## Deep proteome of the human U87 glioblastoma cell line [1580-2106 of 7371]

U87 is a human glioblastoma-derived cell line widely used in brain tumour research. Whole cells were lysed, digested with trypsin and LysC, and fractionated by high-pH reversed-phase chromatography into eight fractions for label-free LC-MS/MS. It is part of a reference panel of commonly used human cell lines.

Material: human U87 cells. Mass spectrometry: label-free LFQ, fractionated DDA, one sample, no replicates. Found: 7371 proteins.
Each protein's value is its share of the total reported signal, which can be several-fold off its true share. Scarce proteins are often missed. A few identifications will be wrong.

rank	gene	protein id	amount (ppm)
1580	RTTN	Q86VV8	94
1581	HDGFL2	Q7Z4V5	94
1582	RAVER1	Q8IY67	94
1583	RAB31	Q13636	93
1584	VPS4B	O75351	93
1585	CTNNB1	P35222	93
1586	QSOX2	Q6ZRP7	93
1587	H3BN98	H3BN98	93
1588	MYCBP	Q99417	93
1589	PECI	Q6IBN4	93
1590	COPS5	Q92905	93
1591	NDUFAF2	Q8N183	93
1592	DIDO1	Q9BTC0	93
1593	PSPC1	Q8WXF1	92
1594	ERC1	Q8IUD2	92
1595	CZIB	Q9NWV4	92
1596	PITPNA	Q00169	92
1597	CDK5	Q00535	92
1598	DOCK10	Q96BY6	92
1599	MMP14	P50281	92
1600	OGT	O15294	91
1601	NAA25	Q14CX7	91
1602	TRIP12	Q14669	91
1603	SUGP2	Q8IX01	91
1604	TXNDC12	O95881	91
1605	RAB35	Q15286	91
1606	NEK9	Q8TD19	91
1607	RABGAP1	Q9Y3P9	91
1608	CLPP	Q16740	91
1609	WDHD1	O75717	91
1610	ASCC3	Q8N3C0	91
1611	GNAS	P63092	91
1612	SPCS2	Q15005	91
1613	FAH	P16930	91
1614	MMS19	Q96T76	90
1615	SRSF10	O75494	90
1616	SH3KBP1	Q96B97	90
1617	HTATSF1	O43719	90
1618	SURF4	O15260	90
1619	BOP1	Q14137	90
1620	NUP153	P49790	90
1621	DAP3	P51398	90
1622	B4DXB9	B4DXB9	90
1623	MYLK	Q15746	89
1624	DNAJA3	Q96EY1	89
1625	PKM2	H3BQ34	89
1626	MYH14	Q7Z406	89
1627	KPNA6	O60684	89
1628	GNE	Q9Y223	89
1629	EDF1	O60869	89
1630	SH3BGRL	O75368	89
1631	MRPS23	Q9Y3D9	89
1632	MXRA7	P84157	89
1633	MAP2K1	Q02750	89
1634	NUP88	Q99567	89
1635	GLG1	Q92896	89
1636	TUBA1C	Q9BQE3	89
1637	ACP1	P24666	88
1638	ACADM	P11310	88
1639	UQCRH/UQCRHL	P07919	88
1640	SCFD1	Q8WVM8	88
1641	RER1	O15258	88
1642	IGBP1	P78318	88
1643	EFL1	Q7Z2Z2	88
1644	HINT2	Q9BX68	88
1645	HSBP1	O75506	88
1646	RANBP3	Q9H6Z4	87
1647	TRIM47	Q96LD4	87
1648	SCRIB	A0A0G2JPP5	87
1649	PDE12	Q6L8Q7	87
1650	TRIP13	Q15645	87
1651	WDR36	Q8NI36	87
1652	CAPN2	P17655	87
1653	ENSA	O43768	87
1654	DFFA	O00273	87
1655	FLOT2	Q14254	87
1656	CBFB	A8K719	87
1657	EXOC4	Q96A65	87
1658	VPS4A	Q9UN37	87
1659	RPLP1	P05386	87
1660	AHCTF1	Q8WYP5	86
1661	MDN1	Q9NU22	86
1662	SCYL1	Q96KG9	86
1663	ARFGEF2	Q9Y6D5	86
1664	CEBPZ	Q03701	86
1665	RCN2	Q14257	86
1666	ZC3H18	Q86VM9	86
1667	POP1	Q99575	86
1668	PCNP	Q8WW12	86
1669	APMAP	Q9HDC9	86
1670	TMEM214	Q6NUQ4	86
1671	UBA3	Q8TBC4	86
1672	CHERP	Q8IWX8	86
1673	FKBP9	O95302	86
1674	ARFIP1	P53367	86
1675	NUP50	Q9UKX7	85
1676	SYAP1	Q96A49	85
1677	SCARB2	Q14108	85
1678	EXOSC4	Q9NPD3	85
1679	NPTN	Q9Y639	85
1680	UCHL3	P15374	85
1681	SETX	Q7Z333	85
1682	THUMPD1	Q9NXG2	85
1683	GOLIM4	O00461	85
1684	ROCK1	Q13464	85
1685	ARPP19	P56211	85
1686	FAM98B	Q52LJ0	85
1687	GMPPB	Q9Y5P6	84
1688	NUDCD1	Q96RS6	84
1689	CD9	P21926	84
1690	PPP1R18	Q6NYC8	84
1691	CUL3	Q13618	84
1692	Q96DP0	Q96DP0	84
1693	TRIP10	Q15642	84
1694	UBE2L3	P68036	84
1695	MRPL11	Q9Y3B7	84
1696	TM9SF2	Q99805	84
1697	ADD3	Q9UEY8	84
1698	STAT3	P40763	84
1699	SLC7A5	Q01650	84
1700	ARL6IP5	O75915	84
1701	UBE2D3	P61077	83
1702	PPFIA1	Q13136	83
1703	SLC25A12	O75746	83
1704	METAP2	P50579	83
1705	NDUFB10	O96000	83
1706	SCO1	O75880	83
1707	IVD	P26440	83
1708	RPRD1B	Q9NQG5	83
1709	TRIO	O75962	83
1710	RALA	P11233	83
1711	ATP6V1G1	O75348	83
1712	CHORDC1	Q9UHD1	83
1713	FKBP8	M0R2K9	83
1714	STX7	O15400	82
1715	RAB8A	P61006	82
1716	TARDBP	Q13148	82
1717	ALDH2	P05091	82
1718	PTPN12	Q05209	82
1719	WNK1	Q9H4A3	82
1720	CLASP1	Q7Z460	82
1721	LEMD2	Q8NC56	82
1722	PCYOX1	Q9UHG3	82
1723	NDUFA5	Q16718	82
1724	SLC20A1	Q8WUM9	82
1725	RAD23A	P54725	82
1726	CBR3	O75828	82
1727	LANCL1	O43813	82
1728	PAPSS1	O43252	82
1729	HSPA4L	O95757	82
1730	UQCRQ	O14949	82
1731	SH3GLB1	Q9Y371	82
1732	CPD	O75976	82
1733	ABCF3	Q9NUQ8	81
1734	PRKAA1	Q13131	81
1735	PHF5A	Q7RTV0	81
1736	TIPRL	O75663	81
1737	VPS13C	Q709C8	81
1738	ATG7	O95352	81
1739	WDR12	Q9GZL7	81
1740	STK26	Q9P289	81
1741	HSPBP1	Q9NZL4	81
1742	SUMO1	P63165	81
1743	U2AF1	Q01081	81
1744	PIN1	Q13526	81
1745	TPX2	Q9ULW0	81
1746	LNPK	Q9C0E8	81
1747	EXOSC7	Q15024	80
1748	TMED2	Q15363	80
1749	PDCD10	Q9BUL8	80
1750	RRP1B	Q14684	80
1751	POLR1A	O95602	80
1752	DRG2	P55039	80
1753	GTF2F1	P35269	80
1754	CYC1	P08574	80
1755	EHBP1L1	Q8N3D4	80
1756	SCAMP3	O14828	80
1757	NDUFA13	Q9P0J0	80
1758	TPMT	P51580	80
1759	COPG2	Q9UBF2	80
1760	MYO5A	Q9Y4I1	80
1761	LTA4H	P09960	80
1762	CNN3	Q15417	80
1763	AP2A2	O94973	80
1764	HLTF	Q14527	80
1765	PSIP1	O75475	80
1766	CIP2A	Q8TCG1	79
1767	FXR2	P51116	79
1768	ZNRD2	O60232	79
1769	IDH3G	P51553	79
1770	DHX36	Q9H2U1	79
1771	TBL1XR1	Q9BZK7	79
1772	PARN	O95453	79
1773	ATXN10	Q9UBB4	79
1774	ACTG1	P63261	79
1775	NFS1	Q9Y697	79
1776	PDS5B	Q9NTI5	79
1777	YES1	P07947	79
1778	BRD4	O60885	79
1779	ADD1	P35611	79
1780	CLPX	O76031	79
1781	RAB6A	P20340	79
1782	GTF3C1	Q12789	78
1783	NOP14	P78316	78
1784	RAB13	P51153	78
1785	NHERF1	O14745	78
1786	TFPI2	P48307	78
1787	CCAR1	Q8IX12	78
1788	TRIP11	Q15643	78
1789	OSBP	P22059	78
1790	HNRNPH2	P55795	78
1791	ALDH6A1	Q02252	77
1792	TMED7	Q9Y3B3	77
1793	PFDN4	Q9NQP4	77
1794	PDPR	Q8NCN5	77
1795	ABI1	Q8IZP0	77
1796	CUX1	P39880	77
1797	SNW1	Q13573	77
1798	ATP5ME	P56385	77
1799	PPP6R1	Q9UPN7	77
1800	PRKACB	P22694	77
1801	AGFG1	P52594	77
1802	RASA1	P20936	77
1803	CCDC86	Q9H6F5	77
1804	CPPED1	Q9BRF8	77
1805	GPX8	E7ETY7	77
1806	ARF5	P84085	76
1807	PYCR1	P32322	76
1808	NUP85	Q9BW27	76
1809	UTP14A	Q9BVJ6	76
1810	CDC42BPB	Q9Y5S2	76
1811	PDCL3	Q9H2J4	76
1812	NIPSNAP3A	Q9UFN0	76
1813	WBP2	A6NG10	76
1814	RPA3	P35244	76
1815	FKBP15	Q5T1M5	76
1816	UBE2Z	Q9H832	76
1817	ALCAM	Q13740	76
1818	PYGL	P06737	76
1819	FABP3	P05413	76
1820	BMS1	Q14692	76
1821	DCTN3	O75935	76
1822	NOC4L	Q9BVI4	75
1823	SF3B6	Q9Y3B4	75
1824	SH3PXD2B	A1X283	75
1825	PCYT2	Q99447	75
1826	HIBCH	Q6NVY1	75
1827	UFD1	Q92890	75
1828	RIF1	Q5UIP0	75
1829	CROCC	Q5TZA2	75
1830	CPSF3	Q9UKF6	75
1831	MRPL39	Q9NYK5	75
1832	DHX38	Q92620	75
1833	PML	P29590	74
1834	K4EN11	K4EN11	74
1835	CPSF2	Q9P2I0	74
1836	COX7C	P15954	74
1837	NDUFAB1	O14561	74
1838	TMED5	Q9Y3A6	74
1839	RNF20	Q5VTR2	74
1840	CSTF1	Q05048	74
1841	RRAS2	P62070	74
1842	ELAC2	Q9BQ52	74
1843	KIF13B	Q9NQT8	74
1844	SRPK1	Q96SB4	74
1845	EIF4EBP1	Q13541	74
1846	NUP133	Q8WUM0	74
1847	EDIL3	O43854	74
1848	ANK2	Q01484	74
1849	SMU1	Q2TAY7	74
1850	NRBP1	Q9UHY1	74
1851	SUN1	O94901	74
1852	SH3GLB2	Q9NR46	74
1853	RPAP3	Q9H6T3	74
1854	HAGH	Q16775	73
1855	DIAPH2	O60879	73
1856	LPXN	O60711	73
1857	P4HA2	O15460	73
1858	WBP11	Q9Y2W2	73
1859	CLGN	O14967	73
1860	RNMT	O43148	73
1861	TERF2IP	Q9NYB0	73
1862	SRRM1	Q8IYB3	73
1863	TUBGCP2	Q9BSJ2	73
1864	STOM	P27105	73
1865	MDC1	Q14676	73
1866	MRPS22	P82650	73
1867	AP3S1	Q92572	73
1868	DDX54	Q8TDD1	73
1869	QDPR	P09417	73
1870	COPS6	Q7L5N1	72
1871	MCCC2	Q9HCC0	72
1872	SEPTIN10	Q9P0V9	72
1873	PLCB3	Q01970	72
1874	KIF2A	O00139	72
1875	TOP2B	Q02880	72
1876	HCCS	P53701	72
1877	OGA	O60502	72
1878	NLN	Q9BYT8	72
1879	MGLL	Q99685	72
1880	FTL	P02792	72
1881	CTDP1	Q9Y5B0	72
1882	LTN1	O94822	72
1883	CPSF1	Q10570	72
1884	PPP4C	P60510	72
1885	BOD1L1	Q8NFC6	71
1886	TRNT1	Q96Q11	71
1887	EIF2B3	Q9NR50	71
1888	SNTB2	Q13425	71
1889	CRTAP	O75718	71
1890	NDUFV2	P19404	71
1891	THOC1	Q96FV9	71
1892	ATP2B4	P23634	71
1893	USP47	Q96K76	71
1894	PAPSS2	O95340	71
1895	PRKRA	O75569	71
1896	ALDH3B1	P43353	71
1897	DDX50	Q9BQ39	71
1898	PHPT1	Q9NRX4	71
1899	EIF2AK2	P19525	71
1900	WDFY1	Q8IWB7	71
1901	CYRIB	Q9NUQ9	71
1902	RPA1	P27694	71
1903	BRK1	Q8WUW1	71
1904	TSC1	A0A1V1FGH6	71
1905	NUDT9	Q9BW91	71
1906	SRC	P12931	71
1907	UAP1L1	Q3KQV9	71
1908	TIMM13	Q9Y5L4	71
1909	GATAD2A	Q86YP4	71
1910	VRK1	Q99986	71
1911	UAP1	Q16222	71
1912	LARP4	Q71RC2	70
1913	FMNL2	Q96PY5	70
1914	PAPOLA	P51003	70
1915	MGST3	O14880	70
1916	NDRG3	Q9UGV2	70
1917	CCDC50	Q8IVM0	70
1918	RPA2	P15927	70
1919	GNL1	P36915	70
1920	MRPL19	P49406	70
1921	NUP43	Q8NFH3	70
1922	KIAA1033	B7ZKT9	70
1923	MICALL1	Q8N3F8	70
1924	SMARCC1	Q92922	70
1925	UBFD1	O14562	70
1926	TMED4	Q7Z7H5	70
1927	CCS	O14618	70
1928	VWA8	A3KMH1	70
1929	STK39	Q9UEW8	70
1930	DHX29	Q7Z478	70
1931	PLRG1	O43660	70
1932	CMBL	Q96DG6	69
1933	WASHC5	Q12768	69
1934	WDR44	Q5JSH3	69
1935	ZNF326	Q5BKZ1	69
1936	NUP188	Q5SRE5	69
1937	ERCC6L	Q2NKX8	69
1938	EIF2B4	Q9UI10	69
1939	HAT1	O14929	69
1940	CYB5A	P00167	69
1941	HIP1	O00291	69
1942	TIMM9	Q9Y5J7	69
1943	GLRX5	Q86SX6	69
1944	ARMC6	Q6NXE6	69
1945	TSR1	Q2NL82	69
1946	TEX10	Q9NXF1	69
1947	LSM2	Q9Y333	69
1948	LARP4B	Q92615	69
1949	CELF1	Q92879	69
1950	PTK2	Q05397	69
1951	ILVBL	A1L0T0	69
1952	MIPEP	Q99797	69
1953	PSME3IP1	Q9GZU8	68
1954	RPL37A	P61513	68
1955	MAPK14	Q16539	68
1956	EIF2B1	Q14232	68
1957	A8KAL2	A8KAL2	68
1958	WDR3	Q9UNX4	68
1959	DAZAP1/MEF2D fusion	Q5IRN2	68
1960	DHFR	P00374	68
1961	COPS7A	Q9UBW8	68
1962	MRPL15	Q9P015	68
1963	MRPS7	Q9Y2R9	68
1964	UBQLN4	Q9NRR5	68
1965	LAMC1	P11047	68
1966	B3KT21	B3KT21	68
1967	SEC24B	O95487	68
1968	MRPS9	P82933	68
1969	RNF40	O75150	67
1970	EPS15	P42566	67
1971	SRPRA	P08240	67
1972	TMEM205	Q6UW68	67
1973	DCTN4	Q9UJW0	67
1974	BTG3	Q14201	67
1975	SNRPC	P09234	67
1976	MRPS27	Q92552	67
1977	STIM1	Q13586	67
1978	LSG1	Q9H089	67
1979	CCDC22	O60826	67
1980	SPR	P35270	67
1981	LSM4	Q9Y4Z0	67
1982	UPP1	Q16831	67
1983	PAIP1	Q9H074	67
1984	HMOX2	P30519	66
1985	UHRF1	Q96T88	66
1986	RAB11FIP5	Q9BXF6	66
1987	SLC25A11	Q02978	66
1988	RBM10	P98175	66
1989	MTX1	Q13505	66
1990	NOC3L	Q8WTT2	66
1991	WDR43	Q15061	66
1992	SNRPF	P62306	66
1993	XPO5	Q9HAV4	66
1994	RUFY1	Q96T51	66
1995	DCK	P27707	66
1996	DLG1	A0A0C4DFT3	66
1997	PYCR2	Q96C36	66
1998	SYNJ2BP	P57105	66
1999	HDAC2	Q92769	66
2000	QKI	Q96PU8	66
2001	NUP160	Q12769	66
2002	IGF2BP1	Q9NZI8	66
2003	PAK4	O96013	66
2004	STAT2	P52630	66
2005	GNL3	Q9BVP2	66
2006	UTP15	Q8TED0	66
2007	HMGB3	O15347	66
2008	NIF3L1	Q9GZT8	65
2009	SLC4A1AP	Q9BWU0	65
2010	MOV10	Q9HCE1	65
2011	CSTF3	Q12996	65
2012	PSMB8	P28062	65
2013	MRPS5	P82675	65
2014	ERGIC3	Q9Y282	65
2015	NOL3	O60936	65
2016	ADPRS	Q9NX46	65
2017	CARM1	Q86X55	65
2018	GRIPAP1	Q4V328	65
2019	SEL1L	Q9UBV2	65
2020	MRPL50	Q8N5N7	65
2021	LSM14A	Q8ND56	65
2022	AP2S1	P53680	65
2023	CDK5RAP3	Q96JB5	65
2024	NFKB2	Q00653	65
2025	PIGT	Q969N2	65
2026	TMEM165	Q9HC07	65
2027	FAHD2A	Q96GK7	65
2028	AHCYL1	O43865	65
2029	NTPCR	Q9BSD7	65
2030	SIN3A	Q96ST3	64
2031	MAP7D1	Q3KQU3	64
2032	OGFOD1	Q8N543	64
2033	MOB1A	Q9H8S9	64
2034	GNG12	Q9UBI6	64
2035	CNN2	Q99439	64
2036	POTEE	Q6S8J3	64
2037	HOOK3	Q86VS8	64
2038	RIPOR1	Q6ZS17	64
2039	UBE3A	Q05086	64
2040	TOMM20	Q15388	64
2041	HNRNPLL	Q8WVV9	64
2042	ALDH3A2	P51648	64
2043	GPD1L	Q8N335	64
2044	DDX56	Q9NY93	64
2045	TOR1AIP1	Q5JTV8	64
2046	PCM1	B9EIS5	64
2047	OXNAD1	Q96HP4	64
2048	GALE	Q14376	64
2049	ZPR1	O75312	64
2050	IVNS1ABP	Q9Y6Y0	64
2051	UQCR10	Q9UDW1	64
2052	ATP5MK	Q96IX5	64
2053	GPT2	Q8TD30	63
2054	POLR1G	O15446	63
2055	LAMB1	P07942	63
2056	HSPA13	P48723	63
2057	RAB21	Q9UL25	63
2058	VPS45	Q9NRW7	63
2059	DPM3	Q9P2X0	63
2060	TUT7	Q5VYS8	63
2061	XRCC1	P18887	63
2062	RIOX2	Q8IUF8	63
2063	LRRC40	Q9H9A6	63
2064	TSG101	Q99816	63
2065	PYCR3	Q53H96	63
2066	RPF2	Q9H7B2	62
2067	TOR1B	O14657	62
2068	GYG1	P46976	62
2069	ARID1A	O14497	62
2070	UBE2S	Q16763	62
2071	MPHOSPH10	O00566	62
2072	FRYL	O94915	62
2073	MRPL47	Q9HD33	62
2074	NT5C2	P49902	62
2075	SRSF5	Q13243	62
2076	KRR1	Q13601	62
2077	CTNNBL1	Q8WYA6	62
2078	HEXA	P06865	62
2079	LUZP1	Q86V48	62
2080	STRN3	Q13033	62
2081	GALNT7	Q86SF2	62
2082	CSTA	P01040	62
2083	BLMH	Q13867	62
2084	Q5U0L9	Q5U0L9	62
2085	ABHD11	Q8NFV4	62
2086	ANKFY1	Q9P2R3	62
2087	RMC1	Q96DM3	62
2088	PRPSAP2	O60256	62
2089	ITPA	Q9BY32	62
2090	BYSL	Q13895	62
2091	PELO	Q9BRX2	62
2092	LARP7	Q4G0J3	62
2093	EXOSC6	Q5RKV6	61
2094	CSTF2T	Q9H0L4	61
2095	EMC8	O43402	61
2096	TSNAX	Q99598	61
2097	SYMPK	Q92797	61
2098	PUM1	Q14671	61
2099	SUPV3L1	Q8IYB8	61
2100	STX4	Q12846	61
2101	EHD4	Q9H223	61
2102	TCEAL3/TCEAL6	Q969E4	61
2103	AFDN	P55196	61
2104	TM9SF1	O15321	61
2105	GAK	O14976	61
2106	NMD3	Q96D46	61